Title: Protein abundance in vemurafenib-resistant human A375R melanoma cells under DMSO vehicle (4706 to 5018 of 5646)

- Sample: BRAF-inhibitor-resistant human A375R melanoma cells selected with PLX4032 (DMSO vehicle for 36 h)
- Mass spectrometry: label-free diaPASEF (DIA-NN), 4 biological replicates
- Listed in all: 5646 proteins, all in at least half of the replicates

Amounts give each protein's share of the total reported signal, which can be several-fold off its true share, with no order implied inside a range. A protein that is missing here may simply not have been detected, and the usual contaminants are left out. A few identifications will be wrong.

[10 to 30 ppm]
gene	protein id	name
A0A6Q8PF18	A0A6Q8PF18	Tripartite motif-containing protein 2
ACOT8	O14734	Acyl-coenzyme A thioesterase 8
ACSF3	Q4G176	Malonate--CoA ligase ACSF3, mitochondrial
ADA	P00813	Adenosine deaminase
AGFG2	O95081	Arf-GAP domain and FG repeat-containing protein 2
AGMO	Q6ZNB7	Alkylglycerol monooxygenase
AGO3	Q9H9G7	Protein argonaute-3
AGRN	O00468	Agrin
AKAP11	Q9UKA4	A-kinase anchor protein 11
ALAS1	P13196	5-aminolevulinate synthase, non-specific, mitochondrial
ALKBH3	Q96Q83	Alpha-ketoglutarate-dependent dioxygenase alkB homolog 3
AMACR	Q9UHK6	Alpha-methylacyl-CoA racemase
ANAPC16	Q96DE5	Anaphase-promoting complex subunit 16
ANK3	Q12955	Ankyrin-3
ANO10	Q9NW15	Anoctamin-10
ARHGDIB	P52566	Rho GDP-dissociation inhibitor 2
ARHGEF12	Q9NZN5	Rho guanine nucleotide exchange factor 12
ARHGEF18	Q6ZSZ5	Rho guanine nucleotide exchange factor 18
ARHGEF40	Q8TER5	Rho guanine nucleotide exchange factor 40
ASAP1	Q9ULH1	Arf-GAP with SH3 domain, ANK repeat and PH domain-containing protein 1
ASXL2	Q76L83	Putative Polycomb group protein ASXL2
ATG13	O75143	Autophagy-related protein 13
ATL2	Q8NHH9	Atlastin-2
ATM	Q13315	Serine-protein kinase ATM
ATP11B	Q9Y2G3	Phospholipid-transporting ATPase IF
ATP5MJ	P56378	ATP synthase F(0) complex subunit j, mitochondrial
ATP6AP2	O75787	Renin receptor
ATP6V0A2	Q9Y487	V-type proton ATPase 116 kDa subunit a 2
B3GALT6	Q96L58	Beta-1,3-galactosyltransferase 6
B3GLCT	Q6Y288	Beta-1,3-glucosyltransferase
BAG1	Q99933	BAG family molecular chaperone regulator 1
BAG4	O95429	BAG family molecular chaperone regulator 4
BCL9	O00512	B-cell CLL/lymphoma 9 protein
BRD8	Q9H0E9	Bromodomain-containing protein 8
C19orf25	Q9UFG5	UPF0449 protein C19orf25
CACTIN	Q8WUQ7	Splicing factor Cactin
CALCOCO2	Q13137	Calcium-binding and coiled-coil domain-containing protein 2
CAMSAP1	Q5T5Y3	Calmodulin-regulated spectrin-associated protein 1
CAMSAP2	Q08AD1	Calmodulin-regulated spectrin-associated protein 2
CASP4	P49662	Caspase-4
CBS	P35520	Cystathionine beta-synthase
CBX4	O00257	E3 SUMO-protein ligase CBX4
CCDC9	Q9Y3X0	Coiled-coil domain-containing protein 9
CCNL1	Q9UK58	Cyclin-L1
CDC42BPB	Q9Y5S2	Serine/threonine-protein kinase MRCK beta
CDC42EP4	Q9H3Q1	Cdc42 effector protein 4
CDK16	Q00536	Cyclin-dependent kinase 16
CDK5RAP2	Q96SN8	CDK5 regulatory subunit-associated protein 2
CEMIP	Q8WUJ3	Cell migration-inducing and hyaluronan-binding protein
CFAP97	Q9P2B7	Cilia- and flagella-associated protein 97
CHD6	Q8TD26	Chromodomain-helicase-DNA-binding protein 6
CHM	P24386	Rab proteins geranylgeranyltransferase component A 1
CHPT1	Q8WUD6	Cholinephosphotransferase 1
CHSY1	Q86X52	Chondroitin sulfate synthase 1
CIAO2A	Q9H5X1	Cytosolic iron-sulfur assembly component 2A
CIB1	Q99828	Calcium and integrin-binding protein 1
CINP	Q9BW66	Cyclin-dependent kinase 2-interacting protein
CKAP2L	Q8IYA6	Cytoskeleton-associated protein 2-like
CLK2	P49760	Dual specificity protein kinase CLK2
CNOT11	Q9UKZ1	CCR4-NOT transcription complex subunit 11
CNST	Q6PJW8	Consortin
COL19A1	Q14993	Collagen alpha-1(XIX) chain
COL4A1	P02462	Collagen alpha-1(IV) chain
COMTD1	Q86VU5	Catechol O-methyltransferase domain-containing protein 1
CTDNEP1	O95476	CTD nuclear envelope phosphatase 1
CTDP1	Q9Y5B0	RNA polymerase II subunit A C-terminal domain phosphatase
CTU1	Q7Z7A3	Cytoplasmic tRNA 2-thiolation protein 1
CUEDC2	Q9H467	CUE domain-containing protein 2
CXXC1	Q9P0U4	CXXC-type zinc finger protein 1
CYP1A1	P04798	Cytochrome P450 1A1
CYTH2	Q99418	Cytohesin-2
DCP2	Q8IU60	m7GpppN-mRNA hydrolase
DDX11	Q96FC9	ATP-dependent DNA helicase DDX11
DGAT1	O75907	Diacylglycerol O-acyltransferase 1
DGCR8	Q8WYQ5	Microprocessor complex subunit DGCR8
DNAAF10	Q96MX6	Dynein axonemal assembly factor 10
DNAJB12	Q9NXW2	DnaJ homolog subfamily B member 12
DNAJC1	Q96KC8	DnaJ homolog subfamily C member 1
DROSHA	Q9NRR4	Ribonuclease 3
DSN1	Q9H410	Kinetochore-associated protein DSN1 homolog
DYNC2I2	Q96EX3	Cytoplasmic dynein 2 intermediate chain 2
DYRK1A	Q13627	Dual specificity tyrosine-phosphorylation-regulated kinase 1A
ECT2	Q9H8V3	Protein ECT2
EEFSEC	P57772	Selenocysteine-specific elongation factor
EIF4ENIF1	Q9NRA8	Eukaryotic translation initiation factor 4E transporter
ELF1	P32519	ETS-related transcription factor Elf-1
ELP4	Q96EB1	Elongator complex protein 4
ELP6	Q0PNE2	Elongator complex protein 6
ERCC6	Q03468	DNA excision repair protein ERCC-6
FAM234A	Q9H0X4	Protein FAM234A
FBXL12	Q9NXK8	F-box/LRR-repeat protein 12
FBXO3	Q9UK99	F-box only protein 3
FBXO4	Q9UKT5	F-box only protein 4
FDX2	Q6P4F2	Ferredoxin-2, mitochondrial
FOXJ3	Q9UPW0	Forkhead box protein J3
FPGS	Q05932	Folylpolyglutamate synthase, mitochondrial
FRMD8	Q9BZ67	FERM domain-containing protein 8
FUT8	Q9BYC5	Alpha-(1,6)-fucosyltransferase
FYCO1	Q9BQS8	FYVE and coiled-coil domain-containing protein 1
GALK2	Q01415	N-acetylgalactosamine kinase
GCC1	Q96CN9	GRIP and coiled-coil domain-containing protein 1
GCC2	Q8IWJ2	GRIP and coiled-coil domain-containing protein 2
GDPD1	Q8N9F7	Lysophospholipase D GDPD1
GGA3	Q9NZ52	ADP-ribosylation factor-binding protein GGA3
GMEB1	Q9Y692	Glucocorticoid modulatory element-binding protein 1
GNG4	P50150	Guanine nucleotide-binding protein G(I)/G(S)/G(O) subunit gamma-4
GON4L	Q3T8J9	GON-4-like protein
GON7	Q9BXV9	EKC/KEOPS complex subunit GON7
GPATCH1	Q9BRR8	G patch domain-containing protein 1
GPN2	Q9H9Y4	GPN-loop GTPase 2
GSTCD	Q8NEC7	Glutathione S-transferase C-terminal domain-containing protein
GTF2H4	Q92759	General transcription factor IIH subunit 4
GTPBP8	Q8N3Z3	GTP-binding protein 8
H3C1/H3-4/H3C15/…	P68431	Histone H3.1
HAUS1	Q96CS2	HAUS augmin-like complex subunit 1
HDAC3	O15379	Histone deacetylase 3
HEATR5B	Q9P2D3	HEAT repeat-containing protein 5B
HEATR6	Q6AI08	HEAT repeat-containing protein 6
HMG20B	Q9P0W2	SWI/SNF-related matrix-associated actin-dependent regulator of chromatin subfamily E member 1-related
HMGCL	P35914	Hydroxymethylglutaryl-CoA lyase, mitochondrial
HMOX1	P09601	Heme oxygenase 1
HSPA2	P54652	Heat shock-related 70 kDa protein 2
IGF1R	P08069	Insulin-like growth factor 1 receptor
INTS10	Q9NVR2	Integrator complex subunit 10
INTS12	Q96CB8	Integrator complex subunit 12
IRAK1	P51617	Interleukin-1 receptor-associated kinase 1
ITGA4	P13612	Integrin alpha-4
ITPR2	Q14571	Inositol 1,4,5-trisphosphate-gated calcium channel ITPR2
ITPRIP	Q8IWB1	Inositol 1,4,5-trisphosphate receptor-interacting protein
KCTD15	Q96SI1	BTB/POZ domain-containing protein KCTD15
KCTD9	Q7L273	BTB/POZ domain-containing protein KCTD9
KDM5C	P41229	Lysine-specific demethylase 5C
KIF21A	Q7Z4S6	Kinesin-like protein KIF21A
KLHL18	O94889	Kelch-like protein 18
L3HYPDH	Q96EM0	Trans-3-hydroxy-L-proline dehydratase
LAGE3	Q14657	EKC/KEOPS complex subunit LAGE3
LCOR	Q96JN0	Ligand-dependent corepressor
LONP2	Q86WA8	Lon protease homolog 2, peroxisomal
LRP8	Q14114	Low-density lipoprotein receptor-related protein 8
LRRC53	A6NM62	Leucine-rich repeat-containing protein 53
MADD	Q8WXG6	MAP kinase-activating death domain protein
MAP4K5	Q9Y4K4	Mitogen-activated protein kinase kinase kinase kinase 5
MCRS1	Q96EZ8	Microspherule protein 1
MCU	Q8NE86	Calcium uniporter protein, mitochondrial
MED11	Q9P086	Mediator of RNA polymerase II transcription subunit 11
METTL17	Q9H7H0	Ribosome assembly protein METTL17, mitochondrial
MGAT2	Q10469	Alpha-1,6-mannosyl-glycoprotein 2-beta-N-acetylglucosaminyltransferase
MGAT4B	Q9UQ53	Alpha-1,3-mannosyl-glycoprotein 4-beta-N-acetylglucosaminyltransferase B
MGMT	P16455	Methylated-DNA--protein-cysteine methyltransferase
MIA2	Q96PC5	Melanoma inhibitory activity protein 2
MIDEAS	A0A1C7CYX1	Mitotic deacetylase associated SANT domain protein
MKNK1	Q9BUB5	MAP kinase-interacting serine/threonine-protein kinase 1
MON1B	Q7L1V2	Vacuolar fusion protein MON1 homolog B
MORC2	Q9Y6X9	ATPase MORC2
MPDZ	O75970	Multiple PDZ domain protein
MRFAP1L2	B2RBV5	MORF4 family associated protein 1 like 2
MTERF4	Q7Z6M4	Transcription termination factor 4, mitochondrial
MUS81	Q96NY9	Structure-specific endonuclease subunit MUS81
MYD88	Q99836	Myeloid differentiation primary response protein MyD88
MYO19	Q96H55	Unconventional myosin-XIX
MZT2A	Q6P582	Mitotic-spindle organizing protein 2A
N4BP1	O75113	NEDD4-binding protein 1
NANP	Q8TBE9	N-acylneuraminate-9-phosphatase
NAT14	Q8WUY8	Probable N-acetyltransferase 14
NDC80	O14777	Kinetochore protein NDC80 homolog
NEDD1	Q8NHV4	Protein NEDD1
NEXN	Q0ZGT2	Nexilin
NHEJ1	Q9H9Q4	Non-homologous end-joining factor 1
NISCH	Q9Y2I1	Nischarin
NME6	O75414	Nucleoside diphosphate kinase 6
NMNAT1	Q9HAN9	Nicotinamide/nicotinic acid mononucleotide adenylyltransferase 1
NOPCHAP1	Q8N5I9	NOP protein chaperone 1
NR2C2	P49116	Nuclear receptor subfamily 2 group C member 2
NRP2	O60462	Neuropilin-2
NSRP1	Q9H0G5	Nuclear speckle splicing regulatory protein 1
NUMBL	Q9Y6R0	Numb-like protein
OXNAD1	Q96HP4	Oxidoreductase NAD-binding domain-containing protein 1
PACS1	Q6VY07	Phosphofurin acidic cluster sorting protein 1
PAN2	Q504Q3	PAN2-PAN3 deadenylation complex catalytic subunit PAN2
PARD3	Q8TEW0	Partitioning defective 3 homolog
PARG	Q86W56	Poly(ADP-ribose) glycohydrolase
PARS2	Q7L3T8	Probable proline--tRNA ligase, mitochondrial
PCDHGC3	Q9UN70	Protocadherin gamma-C3
PDE4DIP	Q5VU43	Myomegalin
PDF	Q9HBH1	Peptide deformylase, mitochondrial
PDIA5	Q14554	Protein disulfide-isomerase A5
PDLIM3	Q53GG5	PDZ and LIM domain protein 3
PDPK1/PDPK2P	O15530	3-phosphoinositide-dependent protein kinase 1
PDRG1	Q9NUG6	p53 and DNA damage-regulated protein 1
PDZD8	Q8NEN9	PDZ domain-containing protein 8
PHKA2	P46019	Phosphorylase b kinase regulatory subunit alpha, liver isoform
PIGG	Q5H8A4	GPI ethanolamine phosphate transferase 2, catalytic subunit
PIK3C2A	O00443	Phosphatidylinositol 4-phosphate 3-kinase C2 domain-containing subunit alpha
PIKFYVE	Q9Y2I7	1-phosphatidylinositol 3-phosphate 5-kinase
PINX1	Q96BK5	PIN2/TERF1-interacting telomerase inhibitor 1
PLAT	P00750	Tissue-type plasminogen activator
PLEKHG4	Q58EX7	Puratrophin-1
PLEKHO2	Q8TD55	Pleckstrin homology domain-containing family O member 2
PM20D2	Q8IYS1	Xaa-Arg dipeptidase
POLR3H	Q9Y535	DNA-directed RNA polymerase III subunit RPC8
POLRMT	O00411	DNA-directed RNA polymerase, mitochondrial
POU3F2	P20265	POU domain, class 3, transcription factor 2
PPCDC	Q96CD2	Phosphopantothenoylcysteine decarboxylase
PPP2R2D	Q66LE6	Serine/threonine-protein phosphatase 2A 55 kDa regulatory subunit B delta isoform
PRKAR1B	P31321	cAMP-dependent protein kinase type I-beta regulatory subunit
PRKD1	Q15139	Serine/threonine-protein kinase D1
PRMT6	Q96LA8	Protein arginine N-methyltransferase 6
PRMT7	H3BRD3	Protein arginine N-methyltransferase
PRPF18	Q99633	Pre-mRNA-splicing factor 18
PRRX1	P54821	Paired mesoderm homeobox protein 1
PRUNE1	Q86TP1	Exopolyphosphatase PRUNE1
PTCD2	Q8WV60	Pentatricopeptide repeat-containing protein 2, mitochondrial
QSER1	A0A3B3IRW6	Glutamine and serine rich 1
R3HDM4	Q96D70	R3H domain-containing protein 4
RAB3D	O95716	Ras-related protein Rab-3D
RALGAPB	Q86X10	Ral GTPase-activating protein subunit beta
RBL1	P28749	Retinoblastoma-like protein 1
RBPMS	Q93062	RNA-binding protein with multiple splicing
RCE1	Q9Y256	CAAX prenyl protease 2
RCOR3	Q9P2K3	REST corepressor 3
RNASEL	Q05823	2-5A-dependent ribonuclease
RPP25	Q9BUL9	Ribonuclease P protein subunit p25
RPUSD2	Q8IZ73	Pseudouridylate synthase RPUSD2
RPUSD3	Q6P087	Mitochondrial mRNA pseudouridine synthase RPUSD3
RRN3	Q9NYV6	RNA polymerase I-specific transcription initiation factor RRN3
S100A3	P33764	Protein S100-A3
SCNM1	Q9BWG6	Sodium channel modifier 1
SDHAF2	Q9NX18	Succinate dehydrogenase assembly factor 2, mitochondrial
SEC62	Q99442	Translocation protein SEC62
SEMA3B	Q13214	Semaphorin-3B
SENP1	Q9P0U3	Sentrin-specific protease 1
SESN2	P58004	Sestrin-2
SETD2	Q9BYW2	Histone-lysine N-methyltransferase SETD2
SFXN2	Q96NB2	Sideroflexin-2
SGSH	P51688	N-sulphoglucosamine sulphohydrolase
SHOC2	Q9UQ13	Leucine-rich repeat protein SHOC-2
SHROOM2	Q13796	Protein Shroom2
SIRPA	P78324	Tyrosine-protein phosphatase non-receptor type substrate 1
SKP2	Q13309	S-phase kinase-associated protein 2
SLC12A9	Q9BXP2	Solute carrier family 12 member 9
SLC25A32	Q9H2D1	Solute carrier family 25 member 32
SLC30A6	Q6NXT4	Zinc transporter 6
SLC30A7	Q8NEW0	Zinc transporter 7
SLC35F2	Q8IXU6	Solute carrier family 35 member F2
SLC7A11	Q9UPY5	Cystine/glutamate transporter
SMARCAL1	Q9NZC9	SWI/SNF-related matrix-associated actin-dependent regulator of chromatin subfamily A-like protein 1
SMYD3	Q9H7B4	Histone-lysine N-methyltransferase SMYD3
SNTB1	Q13884	Beta-1-syntrophin
SNX33	Q8WV41	Sorting nexin-33
SPAG1	Q07617	Sperm-associated antigen 1
SPAST	Q9UBP0	Spastin
SPC25	Q9HBM1	Kinetochore protein Spc25
SPICE1	Q8N0Z3	Spindle and centriole-associated protein 1
SPIN1	Q9Y657	Spindlin-1
SPINDOC	Q9BUA3	Spindlin interactor and repressor of chromatin-binding protein
SPRED1	Q7Z699	Sprouty-related, EVH1 domain-containing protein 1
SPRY1	O43609	Protein sprouty homolog 1
STEEP1	Q9H5V9	STING ER exit protein
SURF2	Q15527	Surfeit locus protein 2
TADA2B	Q86TJ2	Transcriptional adapter 2-beta
TAF1	P21675	Transcription initiation factor TFIID subunit 1
TAF10	Q12962	Transcription initiation factor TFIID subunit 10
TAF1C	Q15572	TATA box-binding protein-associated factor RNA polymerase I subunit C
TAP2	X5CMH5	Antigen peptide transporter 2
TAPBP	O15533	Tapasin
TAPT1	Q6NXT6	Transmembrane anterior posterior transformation protein 1 homolog
TASOR2	Q5VWN6	Protein TASOR 2
TBC1D22A	Q8WUA7	TBC1 domain family member 22A
TBCEL	Q5QJ74	Tubulin-specific chaperone cofactor E-like protein
TCEAL4	Q96EI5	Transcription elongation factor A protein-like 4
TCP11L1	Q9NUJ3	T-complex protein 11-like protein 1
TDRKH	Q9Y2W6	Tudor and KH domain-containing protein
TEFM	Q96QE5	Transcription elongation factor, mitochondrial
THAP12	O43422	52 kDa repressor of the inhibitor of the protein kinase
TLE4	Q04727	Transducin-like enhancer protein 4
TMEM63A	O94886	Mechanosensitive cation channel TMEM63A
TMEM87A	Q8NBN3	Transmembrane protein 87A
TOP3B	O95985	DNA topoisomerase 3-beta-1
TOR3A	Q9H497	Torsin-3A
TP53BP2	Q13625	Apoptosis-stimulating of p53 protein 2
TPBG	Q13641	Trophoblast glycoprotein
TRADD	Q15628	Tumor necrosis factor receptor type 1-associated DEATH domain protein
TRIM41	Q8WV44	E3 ubiquitin-protein ligase TRIM41
TRIM65	Q6PJ69	E3 ubiquitin-protein ligase TRIM65
TSC2	P49815	Tuberin
TSPYL1	Q9H0U9	Testis-specific Y-encoded-like protein 1
TSR2	Q969E8	Pre-rRNA-processing protein TSR2 homolog
TTC17	Q96AE7	Tetratricopeptide repeat protein 17
TUBGCP6	Q96RT7	Gamma-tubulin complex component 6
UBE2J1	Q9Y385	Ubiquitin-conjugating enzyme E2 J1
UNC93B1	Q9H1C4	Protein unc-93 homolog B1
UPP1	Q16831	Uridine phosphorylase 1
USP3	Q9Y6I4	Ubiquitin carboxyl-terminal hydrolase 3
USP48	Q86UV5	Ubiquitin carboxyl-terminal hydrolase 48
VPS39	Q96JC1	Vam6/Vps39-like protein
VPS50	Q96JG6	Syndetin
VRK2	Q86Y07	Serine/threonine-protein kinase VRK2
WDFY1	Q8IWB7	WD repeat and FYVE domain-containing protein 1
WDR89	Q96FK6	WD repeat-containing protein 89
WIPF2	Q8TF74	WAS/WASL-interacting protein family member 2
WLS	Q5T9L3	Protein wntless homolog
WWP2	O00308	NEDD4-like E3 ubiquitin-protein ligase WWP2
YEATS2	Q9ULM3	YEATS domain-containing protein 2
YTHDC2	Q9H6S0	3'-5' RNA helicase YTHDC2
ZBTB38	Q8NAP3	Zinc finger and BTB domain-containing protein 38
ZC3H7A	Q8IWR0	Zinc finger CCCH domain-containing protein 7A
ZFYVE16	Q7Z3T8	Zinc finger FYVE domain-containing protein 16
ZMYM2	Q9UBW7	Zinc finger MYM-type protein 2
ZNF217	O75362	Zinc finger protein 217
ZNF281	Q9Y2X9	Zinc finger protein 281
ZNF428	Q96B54	Zinc finger protein 428
ZNF512	Q96ME7	Zinc finger protein 512
ZYG11B	Q9C0D3	Protein zyg-11 homolog B